Title: Proteins in extracellular vesicles released by mouse 4T1 breast cancer cells under cremophor vehicle treatment [1-274 of 1099]

4T1 is a mouse mammary carcinoma line that metastasises readily. Here the cells were grown for 72 hours in medium made with vesicle-depleted serum and containing cremophor, the solvent used to deliver the chemotherapy drug paclitaxel, so these samples are the vehicle controls. Extracellular vesicles were recovered from the conditioned medium by low-speed clearing followed by ultracentrifugation and a wash spin.

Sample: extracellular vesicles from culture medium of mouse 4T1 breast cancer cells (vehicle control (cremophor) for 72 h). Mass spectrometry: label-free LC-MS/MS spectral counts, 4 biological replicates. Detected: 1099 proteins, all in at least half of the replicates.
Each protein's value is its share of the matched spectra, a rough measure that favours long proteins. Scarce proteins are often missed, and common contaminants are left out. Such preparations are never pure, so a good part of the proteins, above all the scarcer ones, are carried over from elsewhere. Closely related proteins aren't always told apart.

gene,protein_name,amount (ppm),annotated_in
Actb,"Actin, cytoplasmic 1",22000,cytoplasm and cytoskeleton
Ahnak,Protein Ahnak,18000,
Fn1,Fibronectin,14000,
Msn,Moesin,14000,cell membrane and cytoplasm
Myh9,Myosin-9,13000,cytoplasm and cytoskeleton
Eno1,Alpha-enolase,11000,cytoplasm and cell membrane
Flna,Filamin-A,8800,cytoplasm and cell cortex
Pkm,Pyruvate kinase PKM,8800,cytoplasm and nucleus
Hsp90ab1,Heat shock protein HSP 90-beta,8700,cytoplasm and melanosome
Anxa2,Annexin A2,8400,secreted and extracellular space
Myof,Myoferlin,8300,cell membrane and nucleus
Hspa8,Heat shock cognate 71 kDa protein,8200,cytoplasm and melanosome
Eef1a1,Elongation factor 1-alpha 1,7800,cytoplasm and nucleus
Itgb1,Integrin beta-1,7300,cell membrane and cell projection
Actn4,Alpha-actinin-4,7300,nucleus and cytoplasm
Flnb,Filamin-B,6800,cytoplasm and cell cortex
Eef2,Elongation factor 2,6600,cytoplasm and nucleus
Tubb4b,Tubulin beta-4B chain,6400,cytoplasm and cytoskeleton
Vim,Vimentin,6200,cytoplasm and cytoskeleton
Anxa1,Annexin A1,6100,nucleus and cytoplasm
Fasn,Fatty acid synthase,6000,cytoplasm and melanosome
Iqgap1,Ras GTPase-activating-like protein IQGAP1,5400,cell membrane and nucleus
Hspg2,Basement membrane-specific heparan sulfate proteoglycan core protein,5300,
Atp1a1,Sodium/potassium-transporting ATPase subunit alpha-1,5300,cell membrane and basolateral cell membrane
Cltc,Clathrin heavy chain,5200,
Tln1,Talin-1,5100,cell projection and ruffle membrane
Hsp90aa1,Heat shock protein HSP 90-alpha,5000,nucleus and cytoplasm
Itga3,Integrin alpha-3,5000,cell membrane and cell projection
Pdcd6ip,Programmed cell death 6-interacting protein,4900,cytoplasm and cytosol
Plec,Plectin,4900,cytoplasm and cytoskeleton
Tpm3,Tropomyosin alpha-3 chain,4900,cytoplasm and cytoskeleton
Tuba1c,Tubulin alpha-1C chain,4800,cytoplasm and cytoskeleton
Vcp,Transitional endoplasmic reticulum ATPase,4800,cytoplasm and cytosol
Anxa6,Annexin,4700,
Lgals1,Galectin-1,4600,secreted and extracellular space
Dync1h1,Cytoplasmic dynein 1 heavy chain 1,4600,cytoplasm and cytoskeleton
Gapdh,Glyceraldehyde-3-phosphate dehydrogenase,4500,cytoplasm and cytosol
Ctnna1,Catenin alpha-1,4500,cytoplasm and cytoskeleton
Pgk1,Phosphoglycerate kinase 1,4400,cytoplasm and cytosol
Hspa5,Endoplasmic reticulum chaperone BiP,4400,endoplasmic reticulum and melanosome
Aldoa,Fructose-bisphosphate aldolase A,4400,cytoplasm and myofibril
Actn1,Alpha-actinin-1,4300,cytoplasm and cytoskeleton
Wdr1,WD repeat-containing protein 1,4200,cytoplasm and cytoskeleton
Ppia,Peptidyl-prolyl cis-trans isomerase A,4100,cytoplasm and secreted
Ctnnd1,Catenin delta-1,4100,cell junction and adherens junction
Cfl1,Cofilin-1,4000,nucleus and cytoplasm
Anxa5,Annexin A5,4000,
Ptgfrn,Prostaglandin F2 receptor negative regulator,3600,endoplasmic reticulum and Golgi
Prdx1,Peroxiredoxin-1,3500,cytoplasm
Myo1c,Unconventional myosin-Ic,3500,cytoplasm and nucleus
Anxa3,Annexin A3,3400,
Ezr,Ezrin,3400,apical cell membrane and cell projection
Myh10,Myosin-10,3300,cell projection and lamellipodium
Vars1,Valine--tRNA ligase,3200,
Ywhaz,14-3-3 protein zeta/delta,3200,cytoplasm and melanosome
Ehd1,EH domain-containing protein 1,3200,recycling endosome membrane and early endosome membrane
Tkt,Transketolase,3100,
Itgb4,Integrin beta-4,3100,cell membrane and cell junction
Krt18,"Keratin, type I cytoskeletal 18",3100,nucleus and cytoplasm
Sptbn1,"Spectrin beta chain, non-erythrocytic 1",3100,cytoplasm and cytoskeleton
Plxnb2,Plexin-B2,3000,cell membrane
Eef1g,Elongation factor 1-gamma,3000,
H2bc14,Histone H2B type 1-M,3000,nucleus and chromosome
Rpl4,Large ribosomal subunit protein uL4,2900,cytoplasm
Rdx,Radixin,2900,cell membrane and cytoplasm
Stip1,Stress-induced-phosphoprotein 1,2900,cytoplasm and nucleus
Itga2,Integrin alpha-2,2900,membrane
Nt5e,5'-nucleotidase,2800,cell membrane
Atic,Bifunctional purine biosynthesis protein ATIC,2800,cytoplasm and cytosol
Gdi2,Rab GDP dissociation inhibitor beta,2800,cytoplasm and membrane
Cct5,T-complex protein 1 subunit epsilon,2700,cytoplasm and cytoskeleton
Vcl,Vinculin,2700,cell membrane and cell junction
Mfge8,Lactadherin,2700,membrane and secreted
H1-2,Histone H1.2,2700,nucleus and chromosome
Ctnnb1,Catenin beta-1,2600,cytoplasm and nucleus
Krt8,"Keratin, type II cytoskeletal 8",2600,cytoplasm and nucleus
Hspd1,"60 kDa heat shock protein, mitochondrial",2600,mitochondrion
Gnai2,Guanine nucleotide-binding protein G(i) subunit alpha-2,2600,cytoplasm and cytoskeleton
Eprs1,Bifunctional glutamate/proline--tRNA ligase,2600,cytoplasm and cytosol
Sptan1,"Spectrin alpha chain, non-erythrocytic 1",2600,cytoplasm and cytoskeleton
Clic1,Chloride intracellular channel protein 1,2600,nucleus and cytoplasm
Hist2h2aa1,Histone H2A type 2-A,2600,nucleus and chromosome
Pfn1,Profilin-1,2500,cytoplasm and cytoskeleton
Lmna,Prelamin-A/C,2500,nucleus and nucleoplasm
Cct8,T-complex protein 1 subunit theta,2500,cytoplasm and cytoskeleton
Tpm4,Tropomyosin alpha-4 chain,2500,cytoplasm and cytoskeleton
Cct3,T-complex protein 1 subunit gamma,2400,cytoplasm
Itga6,Integrin alpha-6,2400,cell membrane
Slc3a2,Amino acid transporter heavy chain SLC3A2,2400,apical cell membrane and cell membrane
Pabpc1,Polyadenylate-binding protein 1,2400,cytoplasm and stress granule
Pgam1,Phosphoglycerate mutase 1,2300,
Pdia3,Protein disulfide-isomerase A3,2300,endoplasmic reticulum and melanosome
Uba1,Ubiquitin-like modifier-activating enzyme 1,2300,cytoplasm and mitochondrion
Rpl3,Large ribosomal subunit protein uL3,2300,nucleus and nucleolus
Actr3,Actin-related protein 3,2200,cytoplasm and cytoskeleton
Cct2,T-complex protein 1 subunit beta,2200,cytoplasm
Cct4,T-complex protein 1 subunit delta,2200,cytoplasm and melanosome
Tcp1,T-complex protein 1 subunit alpha,2200,cytoplasm and cytosol
Atp2b1,Plasma membrane calcium-transporting ATPase 1,2200,cell membrane and basolateral cell membrane
Cap1,Adenylyl cyclase-associated protein 1,2200,cell membrane
Ldha,L-lactate dehydrogenase A chain,2100,cytoplasm
Gnb2,Guanine nucleotide-binding protein G(I)/G(S)/G(T) subunit beta-2,2100,cytoplasm and perinuclear region
Rps27a,Ubiquitin-ribosomal protein eS31 fusion protein,2100,cytoplasm and nucleus
Anxa4,Annexin A4,2100,zymogen granule membrane
Rpl5,Large ribosomal subunit protein uL18,2000,cytoplasm and nucleus
Krt7,"Keratin, type II cytoskeletal 7",2000,
Rpl7a,Large ribosomal subunit protein eL8,2000,cytoplasm
Phgdh,D-3-phosphoglycerate dehydrogenase,2000,
Hspa4,Heat shock 70 kDa protein 4,2000,
Basp1,Brain acid soluble protein 1,2000,cell membrane and cell projection
Sept7,Septin-7,2000,
Sod1,Superoxide dismutase [Cu-Zn],1900,cytoplasm and nucleus
Rps4x,Small ribosomal subunit protein eS4,1900,cytoplasm and nucleus
Cct7,T-complex protein 1 subunit eta,1900,cytoplasm
Niban2,Protein Niban 2,1900,cytoplasm and cytosol
H4c1,Histone H4,1900,nucleus and chromosome
Hsp90b1,Endoplasmin,1900,endoplasmic reticulum and sarcoplasmic reticulum lumen
Fscn1,Fascin,1900,cytoplasm and cytosol
S100a10,Protein S100-A10,1900,
Arhgdia,Rho GDP-dissociation inhibitor 1,1800,cytoplasm
Sdcbp,Syntenin-1,1800,cell junction and focal adhesion
Gsn,Gelsolin,1800,cytoplasm and cytoskeleton
Dstn,Destrin,1800,
Rps3,Small ribosomal subunit protein uS3,1800,cytoplasm and nucleus
Rps8,Small ribosomal subunit protein eS8,1800,cytoplasm and membrane
Ywhae,14-3-3 protein epsilon,1800,nucleus and cytoplasm
Rps3a,Small ribosomal subunit protein eS1,1800,cytoplasm and nucleus
Myo1b,Unconventional myosin-Ib,1800,
Arpc1b,Actin-related protein 2/3 complex subunit 1B,1700,cytoplasm and cytoskeleton
Bsg,Basigin,1700,cell membrane and photoreceptor inner segment
Igsf8,Immunoglobulin superfamily member 8,1700,cell membrane
Cct6a,T-complex protein 1 subunit zeta,1700,cytoplasm
H3c2,Histone H3.2,1700,nucleus and chromosome
Gnas,Guanine nucleotide-binding protein G(s) subunit alpha isoforms short,1700,cell membrane
Rpl10,Large ribosomal subunit protein uL16,1700,cytoplasm
Aars1,"Alanine--tRNA ligase, cytoplasmic",1700,cytoplasm and nucleus
Anxa11,Annexin A11,1700,cytoplasm and melanosome
H2ac25/H2ac12,Histone H2A type 3,1600,nucleus and chromosome
Ran,GTP-binding nuclear protein Ran,1600,nucleus and cytoplasm
Impdh2,Inosine-5'-monophosphate dehydrogenase 2,1600,cytoplasm and nucleus
Rars1,"Arginine--tRNA ligase, cytoplasmic",1600,cytoplasm and cytosol
Gja1,Gap junction alpha-1 protein,1600,cell membrane and cell junction
Septin2,Septin-2,1600,cytoplasm and cytoskeleton
Dpysl2,Dihydropyrimidinase-related protein 2,1600,cytoplasm and cytosol
Ywhaq,14-3-3 protein theta,1600,cytoplasm
Gm20390,Nucleoside diphosphate kinase,1600,
Acsl4,Long-chain-fatty-acid--CoA ligase 4,1600,mitochondrion and peroxisome
Gpi,Glucose-6-phosphate isomerase,1600,cytoplasm and secreted
Rpl7,Large ribosomal subunit protein uL30,1600,cytoplasm
P4hb,Protein disulfide-isomerase,1600,endoplasmic reticulum and melanosome
Acly,ATP-citrate synthase,1600,
Tpm1,Tropomyosin alpha-1 chain,1600,
Tpi1,Triosephosphate isomerase,1600,cytoplasm
Rps2,Small ribosomal subunit protein uS5,1600,cytoplasm and nucleus
Capg,"Capping protein (Actin filament), gelsolin-like",1600,
Ehd4,EH domain-containing protein 4,1500,early endosome membrane and recycling endosome membrane
Rpl8,Large ribosomal subunit protein uL2,1500,cytoplasm
Rpl6,Large ribosomal subunit protein eL6,1500,cytoplasm and cytosol
Gart,Trifunctional purine biosynthetic protein adenosine-3,1500,
Rpl17,Large ribosomal subunit protein uL22,1500,cytoplasm
Mtap,S-methyl-5'-thioadenosine phosphorylase,1500,cytoplasm and nucleus
Eif4a1,Eukaryotic initiation factor 4A-I,1500,cytoplasm and perinuclear region
Rac1,Ras-related C3 botulinum toxin substrate 1,1500,cell membrane and melanosome
Ppp2r1a,Serine/threonine-protein phosphatase 2A 65 kDa regulatory subunit A alpha isoform,1400,cytoplasm and nucleus
Ipo5,Importin-5,1400,cytoplasm and nucleus
Tagln2,Transgelin-2,1400,
Mdh2,"Malate dehydrogenase, mitochondrial",1400,mitochondrion
Ahcy,Adenosylhomocysteinase,1400,cytoplasm and melanosome
Vat1,Synaptic vesicle membrane protein VAT-1 homolog,1400,cytoplasm and mitochondrion
Rhoc,Rho-related GTP-binding protein RhoC,1400,cell membrane and cleavage furrow
Tpp2,Tripeptidyl-peptidase 2,1400,cytoplasm and nucleus
Tfrc,Transferrin receptor protein 1,1400,cell membrane and melanosome
Rps16,Small ribosomal subunit protein uS9,1400,cytoplasm and nucleus
Psat1,Phosphoserine aminotransferase,1400,
Pebp1,Phosphatidylethanolamine-binding protein 1,1400,cytoplasm
Ppa1,Inorganic pyrophosphatase,1400,cytoplasm
Lcp1,Plastin-2,1400,cytoplasm and cytoskeleton
Idh1,Isocitrate dehydrogenase [NADP] cytoplasmic,1400,cytoplasm and cytosol
Eif5a,Eukaryotic translation initiation factor 5A-1,1300,cytoplasm and nucleus
Ncl,Nucleolin,1300,nucleus and nucleolus
Rps11,Small ribosomal subunit protein uS17,1300,cytoplasm and nucleus
Rps6,Small ribosomal subunit protein eS6,1300,cytoplasm and nucleus
Coro1c,Coronin-1C,1300,cell membrane and cell projection
Serpinb6a,Serpin B6,1300,
Ralb,Ras-related protein Ral-B,1300,cell membrane and midbody
Pgd,"6-phosphogluconate dehydrogenase, decarboxylating",1300,cytoplasm
Calr,Calreticulin,1300,endoplasmic reticulum and cytoplasm
Prdx6,Peroxiredoxin-6,1300,cytoplasm and lysosome
Gars1,Glycine--tRNA ligase,1300,cytoplasm and mitochondrion
Dbi,Acyl-CoA-binding protein,1300,endoplasmic reticulum and Golgi
Capzb,F-actin-capping protein subunit beta,1300,cytoplasm and cytoskeleton
Rab14,Ras-related protein Rab-14,1300,recycling endosome and early endosome membrane
Rpl18a,Large ribosomal subunit protein eL20,1300,cytoplasm
Cd9,CD9 antigen,1200,cell membrane and membrane
H1-5,Histone H1.5,1200,nucleus and chromosome
Ywhag,14-3-3 protein gamma,1200,cytoplasm and cytosol
Actc1,"Actin, alpha cardiac muscle 1",1200,cytoplasm and cytoskeleton
Ppib,Peptidyl-prolyl cis-trans isomerase B,1200,endoplasmic reticulum and melanosome
Tpt1,Translationally-controlled tumor protein,1200,cytoplasm
Mthfd1,"C-1-tetrahydrofolate synthase, cytoplasmic",1200,cytoplasm
Tubb5,Tubulin beta-5 chain,1200,cytoplasm and cytoskeleton
Nherf1,Na(+)/H(+) exchange regulatory cofactor NHE-RF1,1200,cytoplasm and apical cell membrane
Fkbp4,Peptidyl-prolyl cis-trans isomerase FKBP4,1200,cytoplasm and cytosol
Rack1,Small ribosomal subunit protein RACK1,1200,cell membrane and cytoplasm
Krt19,"Keratin, type I cytoskeletal 19",1200,
Rpl13a,Large ribosomal subunit protein uL13,1200,cytoplasm
Pfkl,"ATP-dependent 6-phosphofructokinase, liver type",1200,cytoplasm
Rps19,Small ribosomal subunit protein eS19,1200,cytoplasm and nucleus
Rps14,Small ribosomal subunit protein uS11,1200,cytoplasm and nucleus
Anxa7,Annexin A7,1100,
Syncrip,Heterogeneous nuclear ribonucleoprotein Q,1100,nucleus and nucleoplasm
Hspa9,"Stress-70 protein, mitochondrial",1100,mitochondrion and nucleus
H2-D1,"H-2 class I histocompatibility antigen, D-D alpha chain",1100,membrane
Rpl10a,Ribosomal protein,1100,
Rnh1,Ribonuclease inhibitor,1100,cytoplasm and nucleus
Fabp5,Fatty acid-binding protein 5,1100,cytoplasm and nucleus
Septin11,Septin-11,1100,cytoplasm and cytoskeleton
Epcam,Epithelial cell adhesion molecule,1100,lateral cell membrane and cell junction
Rab7a,Ras-related protein Rab-7a,1100,cytoplasmic vesicle and phagosome membrane
Capza1,F-actin-capping protein subunit alpha-1,1100,cytoplasm and cytoskeleton
Cdc42,Cell division control protein 42 homolog,1100,cell membrane and midbody
Ptk7,Inactive tyrosine-protein kinase 7,1100,membrane and cell junction
Hint1,Adenosine 5'-monophosphoramidase HINT1,1100,cytoplasm and nucleus
Actr2,Actin-related protein 2,1100,cytoplasm and cytoskeleton
Rpl26,Large ribosomal subunit protein uL24,1100,cytoplasm
Pa2g4,Proliferation-associated protein 2G4,1100,cytoplasm and nucleus
Clic4,Chloride intracellular channel protein 4,1100,cytoplasm and cytoskeleton
Kpnb1,Importin subunit beta-1,1100,cytoplasm and nucleus
Rpl11,Large ribosomal subunit protein uL5,1000,nucleus and nucleolus
Prdx2,Peroxiredoxin-2,1000,cytoplasm
Akr1b1,Aldo-keto reductase family 1 member B1,1000,cytoplasm
Prdx5,"Peroxiredoxin-5, mitochondrial",1000,mitochondrion and cytoplasm
Rpl14,Large ribosomal subunit protein eL14,1000,cytoplasm
Ppid,Peptidyl-prolyl cis-trans isomerase D,1000,cytoplasm and nucleus
Rplp2,Large ribosomal subunit protein P2,1000,
Alcam,CD166 antigen,1000,cell membrane and cell projection
Rps12,Small ribosomal subunit protein eS12,1000,nucleus and nucleolus
Gstp1,Glutathione S-transferase P 1,1000,cytoplasm and mitochondrion
Gm10260,Small ribosomal subunit protein uS13,1000,
Rpsa,Small ribosomal subunit protein uS2,1000,cell membrane and cytoplasm
Rab1a,Ras-related protein Rab-1A,1000,Golgi and endoplasmic reticulum
Ywhah,14-3-3 protein eta,1000,cytoplasm
Eef1d,Elongation factor 1-delta,1000,
Slk,STE20-like serine/threonine-protein kinase,1000,cytoplasm
Epb41l2,Band 4.1-like protein 2,1000,cytoplasm and cytoskeleton
Slc16a1,Monocarboxylate transporter 1,1000,cell membrane and basolateral cell membrane
Esd,S-formylglutathione hydrolase,1000,cytoplasm and cytoplasmic vesicle
Cyfip1,Cytoplasmic FMR1-interacting protein 1,1000,cytoplasm and perinuclear region
Nap1l1,Nucleosome assembly protein 1-like 1,1000,nucleus and cytoplasm
Rpl18,Large ribosomal subunit protein eL18,1000,cytoplasm and cytosol
Cd44,CD44 antigen,990,
Prep,Prolyl endopeptidase,980,cytoplasm
Epha2,Ephrin type-A receptor 2,980,cell membrane and cell projection
Lap3,Cytosol aminopeptidase,980,cytoplasm
Gpa33,Cell surface A33 antigen,970,membrane
Ano6,Anoctamin-6,970,cell membrane
Park7,Parkinson disease protein 7 homolog,970,cell membrane and cytoplasm
Myl6,Myosin light polypeptide 6,970,
Gsto1,Glutathione S-transferase omega-1,960,cytoplasm and cytosol
Cad,Multifunctional protein CAD,960,cytoplasm and nucleus
Hnrnpk,Heterogeneous nuclear ribonucleoprotein K,950,cytoplasm and nucleus
Rpl15,Large ribosomal subunit protein eL15,940,cytoplasm
Nras,GTPase NRas,940,cell membrane and Golgi
Pls3,Plastin-3,940,cytoplasm
Rpl23a,Large ribosomal subunit protein uL23,940,cytoplasm and nucleus
Tars1,"Threonine--tRNA ligase 1, cytoplasmic",940,cytoplasm
Tes,Putative uncharacterized protein Tes,930,
Npm1,Nucleophosmin,920,nucleus and nucleolus
Got2,"Aspartate aminotransferase, mitochondrial",920,mitochondrion and cell membrane
Ndrg1,Protein NDRG1,920,cytoplasm and cytosol
Pak2,Serine/threonine-protein kinase PAK 2,920,cytoplasm and nucleus
Kars,Lysine--tRNA ligase,920,
Rpl13,Large ribosomal subunit protein eL13,910,cytoplasm
Adss2,Adenylosuccinate synthetase isozyme 2,910,cytoplasm and mitochondrion

The most abundant proteins are typical vesicle cargo: cortical actin and its linkers (moesin, filamins, alpha-actinin-4), annexins, the ESCRT-associated protein Alix (Pdcd6ip), integrins beta-1 and alpha-3, and Ptgfrn. Fibronectin and the basement membrane proteoglycan perlecan (Hspg2) also rank high. Ultracentrifugation pellets can co-collect secreted matrix and protein aggregates, so not every protein listed is necessarily carried inside vesicles.